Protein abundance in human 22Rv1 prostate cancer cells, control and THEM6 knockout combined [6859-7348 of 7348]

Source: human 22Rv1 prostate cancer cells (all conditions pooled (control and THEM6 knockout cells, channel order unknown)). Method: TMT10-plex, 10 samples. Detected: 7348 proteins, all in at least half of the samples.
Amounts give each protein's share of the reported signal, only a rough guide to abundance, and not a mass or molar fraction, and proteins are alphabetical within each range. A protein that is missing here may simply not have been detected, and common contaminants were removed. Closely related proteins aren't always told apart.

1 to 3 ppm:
Gene name	Accession
ABL2	P42684
ACP1	P24666
ACTR3B/ACTR3C	Q9P1U1
AKIRIN2	Q53H80
ALKBH3	Q96Q83
ALMS1	Q8TCU4
AMER1	Q5JTC6
AMOTL1	Q8IY63
ANAPC13	Q9BS18
AP1S2	P56377
APAF1	O14727
ARHGEF35	A5YM69
ARIH2	O95376
ARL16	Q0P5N6
ATL1	Q8WXF7
ATP5MC3	P48201
ATXN7L3	Q14CW9
AXIN1	O15169
BBC3	Q9BXH1
BRME1	Q0VDD7
BTBD10	Q9BSF8
C2orf15	Q8WU43
CALCA	P06881
CAMK4	Q16566
CARD10	Q9BWT7
CBLL1	Q75N03
CCDC138	Q96M89
CCDC174	Q6PII3
CCDC28A	Q8IWP9
CCDC92	Q53HC0
CCDC97	Q96F63
CDC25C	P30307
CDC7	O00311
CDK13	Q14004
CDKN1A	P38936
CEBPB	P17676
CENATAC	Q86UT8
CENPV	Q7Z7K6
CEP41	Q9BYV8
CFAP97	Q9P2B7
CHCHD5	Q9BSY4
CHD9	Q3L8U1
CLK4	Q9HAZ1
CLN3	Q13286
CMTR2	Q8IYT2
CNOT7	Q9UIV1
CNOT8	Q9UFF9
COX17	Q14061
CRACR2B	Q8N4Y2
CRADD	P78560
CSNK1A1	P48729
DCUN1D3	Q8IWE4
DDX17	Q92841
DDX54	Q8TDD1
DENND6A	Q8IWF6
DFFB	O76075
DGKH	Q86XP1
DHRSX	Q8N5I4
DHX35	Q9H5Z1
DNM1L	O00429
DZIP3	Q86Y13
E2F3	O00716
ECHDC1	Q9NTX5
EDEM1	Q92611
EEF1D	P29692
EEIG1	Q5T9C2
ELMO2	Q96JJ3
ENPP1	P22413
EPN3	Q9H201
ERN1	O75460
EXOG	Q9Y2C4
FAM171A2	A8MVW0
FAM221A	A4D161
FAM234B	A2RU67
FANCF	Q9NPI8
FBXO11	Q86XK2
FBXO44	Q9H4M3
FOXJ3	Q9UPW0
FREM2	Q5SZK8
FSIP2	Q5CZC0
G6PC3	Q9BUM1
GEN1	Q17RS7
GLRX	P35754
GNAS	P63092
GNB2	P62879
GNPTAB	Q3T906
GON7	Q9BXV9
GPATCH2L	Q9NWQ4
GSTM2/GSTM4/GSTM1/…	P28161
HASPIN	Q8TF76
HECTD4	Q9Y4D8
HNRNPH3	P31942
HROB	Q8N3J3
ICE1	Q9Y2F5
IER2	Q9BTL4
IFT22	Q9H7X7
IFT52	Q9Y366
JMJD7/PLA2G4B	P0C870
KANSL3	Q9P2N6
KAT5	Q92993
KBTBD11	O94819
KCTD3	Q9Y597
KIZ	Q2M2Z5
KLHDC9	Q8NEP7
KLHL20	Q9Y2M5
LDB1	Q86U70
LDHD	Q86WU2
LEF1	Q9UJU2
LIMK2	P53671
LRATD1	Q96KN4
LRRC26	Q2I0M4
LTO1	Q8WV07
MAGEA12	P43365
MAPK8IP2	Q13387
MARK1	Q9P0L2
MATK	P42679
MBLAC1	A4D2B0
MCM10	Q7L590
MCM8	Q9UJA3
MDM1	Q8TC05
MGAT1	P26572
MICOS10	Q5TGZ0
MIDN	Q504T8
MINDY2	Q8NBR6
MIS18BP1	Q6P0N0
MOSPD3	O75425
MPP1	Q00013
MSH6	P52701
MST1R	Q04912
MTA3	Q9BTC8
MTCL1	Q9Y4B5
MTMR4	Q9NYA4
MTRF1L	Q9UGC7
MUS81	Q96NY9
MYPOP	Q86VE0
N4BP2	Q86UW6
NBR1	Q14596
NCOA4	Q13772
NDFIP1	Q9BT67
NEK2	P51955
NFKBIB	Q15653
NHSL3	Q9P206
NME6	O75414
NOVA1	P51513
NPRL2	Q8WTW4
NPRL3	Q12980
OTULINL	Q9NUU6
PAOX	Q6QHF9
PCBP4	P57723
PDE4A	P27815
PEX26	Q7Z412
PGAP1	Q75T13
PHLPP1	O60346
PIMREG	Q9BSJ6
PISD	Q9UG56
PITPNC1	Q9UKF7
PKD2	Q13563
PLCB2	Q00722
PLCB4	Q15147
PLCD1	P51178
PLXNA1	Q9UIW2
PMS2CL	Q68D20
PNCK	Q6P2M8
POLDIP3	Q9BY77
POSTN	Q15063
PPCDC	Q96CD2
PRICKLE3	O43900
PRKG1	Q13976
PRMT9	Q6P2P2
PROS1	P07225
PRPF40B	Q6NWY9
PSMC3IP	Q9P2W1
PTPN13	Q12923
PUF60	Q9UHX1
PYGO1	Q9Y3Y4
RAB11FIP4	Q86YS3
RAB6A	P20340
RAD51C	O43502
RANBP17	Q9H2T7
RBCK1	Q9BYM8
RC3H2	Q9HBD1
RFWD3	Q6PCD5
RFX3	P48380
RFXAP	O00287
RGL3	Q3MIN7
RGPD5	Q99666
RGPD8	O14715
RHBDD3	Q9Y3P4
RHOC	P08134
RNF146	Q9NTX7
RNF167	Q9H6Y7
RNPC3	Q96LT9
RPP25	Q9BUL9
RTL8C/RTL8B	A6ZKI3
S100A14	Q9HCY8
S100PBP	Q96BU1
SCARF2	Q96GP6
SEC14L1	Q92503
SENP8	Q96LD8
SETD5	Q9C0A6
SETD6	Q8TBK2
SETD9	Q8NE22
SHROOM3	Q8TF72
SLC25A23	Q9BV35
SLC25A32	Q9H2D1
SLC26A1	Q9H2B4
SLC30A7	Q8NEW0
SLC35F2	Q8IXU6
SLC46A1	Q96NT5
SLC6A8	P48029
SLX4IP	Q5VYV7
SMAD2	Q15796
SNRNP35	Q16560
SNX21	Q969T3
SNX29	Q8TEQ0
SP110	Q9HB58
SPAG9	O60271
SPATA33	Q96N06
SPCS1	Q9Y6A9
SRF	P11831
SSBP3	Q9BWW4
SSBP4	Q9BWG4
STARD3	Q14849
STAT1	P42224
SVIP	Q8NHG7
SYNE4	Q8N205
TAF3	Q5VWG9
TANGO6	Q9C0B7
TAPBPL	Q9BX59
TBC1D22B	Q9NU19
TBC1D2B	Q9UPU7
TCHP	Q9BT92
TENT2	Q6PIY7
THNSL2	Q86YJ6
TLK1	Q9UKI8
TMBIM1	Q969X1
TMCO6	Q96DC7
TMEM88	Q6PEY1
TPK1	Q9H3S4
TPM1	P09493
TPPP3	Q9BW30
TPRG1L	Q5T0D9
TRIM36	Q9NQ86
TRMT44	Q8IYL2
TRPM2	O94759
TUSC2	O75896
TXNDC15	Q96J42
UBP1	Q9NZI7
UBXN11	Q5T124
UBXN2B	Q14CS0
USP18	Q9UMW8
USP6NL	Q92738
VAMP2	P63027
VAMP3	Q15836
VHL	P40337
VMAC	Q2NL98
WDR53	Q7Z5U6
WDTC1	Q8N5D0
WHR1/MIR1-1HG	P49842
WWC3	Q9ULE0
XYLB	O75191
YY2	O15391
ZBTB14	O43829
ZBTB24	O43167
ZBTB37	Q5TC79
ZFP64	Q9NTW7
ZFX/ZFY	P17010
ZFYVE26	Q68DK2
ZMAT5	Q9UDW3
ZNF114	Q8NC26
ZNF185	O15231
ZNF264	O43296
ZNF607/ZNF493/ZNF311	Q96SK3
ZNF789	Q5FWF6
ZNF91	Q05481
ZRSR2/ZRSR2P1	Q15696
ZSCAN29	Q8IWY8

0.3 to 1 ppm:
Gene	Accession
AASDH	Q4L235
ABCC4	O15439
ABRACL	Q9P1F3
ACAP3	Q96P50
ADGRA3	Q8IWK6
AGAP1	Q9UPQ3
AGO3	Q9H9G7
ALG8	Q9BVK2
ARHGAP31	Q2M1Z3
ARHGEF28	Q8N1W1
ARMC10	Q8N2F6
ARMC5	Q96C12
ATAD5	Q96QE3
ATG2A	Q2TAZ0
ATG4C	Q96DT6
AZI2	Q9H6S1
BICDL1	Q6ZP65
BORCS8	Q96FH0
CAMK2B	Q13554
CAP1	Q01518
CASP2	P42575
CCDC157	Q569K6
CEP89	Q96ST8
CLEC11A	Q9Y240
CNNM1	Q9NRU3
COQ7	Q99807
CP	P00450
CRAMP1	Q96RY5
CRPPA	A4D126
CSNK1G3	Q9Y6M4
CTNND1	O60716
DCAF5	Q96JK2
DNMT3B	Q9UBC3
DOCK4	Q8N1I0
DONSON	Q9NYP3
E2F4	Q16254
EEF1AKMT1	Q8WVE0
EPS8L1	Q8TE68
ERCC1	P07992
EVI5	O60447
FBLIM1	Q8WUP2
FBXL12	Q9NXK8
FIZ1	Q96SL8
FKTN	O75072
FLNB	O75369
FURIN	P09958
GALK2	Q01415
GAMT	Q14353
GBP2	P32456
GLRX2	Q9NS18
GRB10	Q13322
HDHD3	Q9BSH5
HIPK2	Q9H2X6
HMGXB3	Q12766
HMOX1	P09601
HOXC10	Q9NYD6
HOXC9	P31274
HSP90AA4P	Q58FG1
HYCC1	Q9BYI3
ICA1L	Q8NDH6
IFNAR1	P17181
IFRD2	Q12894
IFT70A/IFT70B	Q86WT1
IGF2	P01344
INPP4A	Q96PE3
INPP5J	Q15735
JADE1	Q6IE81
KDM7A	Q6ZMT4
KIF13A	Q9H1H9
KIF2A	O00139
KLF4/KLF9/KLF7/…	O43474
KLHL12	Q53G59
KMT5A	Q9NQR1
L3MBTL3	Q96JM7
MAPK8IP1	Q9UQF2
MAPRE3	Q9UPY8
MCAM	P43121
MICAL2	O94851
MRPL52	Q86TS9
MRPS21	P82921
MSANTD2	Q6P1R3
MTG2	Q9H4K7
MYO10	Q9HD67
N4BP3	O15049
NDFIP2	Q9NV92
NEXN	Q0ZGT2
NFIX	Q14938
NLGN2	Q8NFZ4
NOCT	Q9UK39
NOLC1	Q14978
OAS3	Q9Y6K5
OGT	O15294
OTUD3	Q5T2D3
OVOL1	O14753
PCDHA10/PCDHA1/PCDHA6/…	Q9Y5I2
PCDHGC3/PCDHGA11/PCDHGB4/…	Q9UN70
PCGF1	Q9BSM1
PFKFB2	O60825
PGBD5	Q8N414
PI4KB	Q9UBF8
PITPNM2	Q9BZ72
PLXDC2	Q6UX71
PODXL2	Q9NZ53
POF1B	Q8WVV4
POMP	Q9Y244
PPL	O60437
PPP1R8	Q12972
PPTC7	Q8NI37
PREX1	Q8TCU6
PRKD3	O94806
PRR3	P79522
PRXL2B	Q8TBF2
PSRC1	Q6PGN9
PYM1	Q9BRP8
RAB2B	Q8WUD1
RAB3IL1	Q8TBN0
RAP1B/RAP1BL	P61224
RARG	P13631
RNF121	Q9H920
RPGR	Q92834
RPS27A/UBB/UBC	P62979
RRAS	P10301
SCG3	Q8WXD2
SFI1	A8K8P3
SFMBT2	Q5VUG0
SIAH1	Q8IUQ4
SIK3	Q9Y2K2
SINHCAF	Q9NP50
SLC25A42	Q86VD7
SLX4	Q8IY92
SMC1B	Q8NDV3
SNAPC3	Q92966
SNPH	O15079
SNRNP48	Q6IEG0
SNX19	Q92543
SORBS3	O60504
SPIDR	Q14159
SSBP2	P81877
TDRD9	Q8NDG6
TDRP	Q86YL5
TECPR2	O15040
TEDC1	Q86SX3
TET3	O43151
TFDP1	Q14186
TMEM120B	A0PK00
TMEM209	Q96SK2
TMEM39A	Q9NV64
TNRC6C	Q9HCJ0
TNS2	Q63HR2
TNS3	Q68CZ2
TRAPPC6B	Q86SZ2
TRIM35	Q9UPQ4
TRIM39	Q9HCM9
TRIP12	Q14669
TUBA1A/TUBA3D/TUBA3C/…	Q71U36
USP21	Q9UK80
USP32	Q8NFA0
VIM	P08670
WDFY2	Q96P53
WDR59	Q6PJI9
WDR7	Q9Y4E6
WHAMM	Q8TF30
ZBTB4	Q9P1Z0
ZC3H13	Q5T200
ZDHHC12	Q96GR4
ZHX1-C8orf76/C8orf76	Q96EF9
ZKSCAN4	Q969J2
ZMYND8	Q9ULU4
ZNF3	P17036
ZNF384	Q8TF68
ZNF385A	Q96PM9
ZNF398	Q8TD17
ZNF408	Q9H9D4
ZNF468	Q5VIY5
ZNF496	Q96IT1
ZNF691	Q5VV52
ZNF696	Q9H7X3
ZNF852/ZNF286B/ZNF12	Q6ZMS4
ZNF888/ZNF701/ZNF816	P0CJ79

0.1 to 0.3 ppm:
Gene	Accession
AP3B2	Q13367
ARHGEF17	Q96PE2
C14orf93	Q9H972
CTSB	P07858
DLX2	Q07687
EIF4A2	Q14240
EPG5	Q9HCE0
FBXL15	Q9H469
FERRY3	Q9NQ89
FGFR3/FGFR2	P22607
GPSM2	P81274
LARP6	Q9BRS8
LAT2	Q9GZY6
LYST	Q99698
MAP2	P11137
MAPT	P10636
MBTPS1	Q14703
MKNK2	Q9HBH9
NOL4L/NOL4	Q96MY1
PNMA6A	P0CW24
SDR39U1	Q9NRG7
SIPA1L3	O60292
SMPD2	O60906
SPIN2B/SPIN2A	Q9BPZ2
SUPT3H	O75486
TMEM175	Q9BSA9
TRIM23	P36406
ZDHHC18	Q9NUE0
ZNF680	Q8NEM1
ZSCAN21	Q9Y5A6

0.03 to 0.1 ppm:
Symbol	Accession
KCTD5	Q9NXV2
MZT2A	Q6P582
PES1	O00541
SOX12	O15370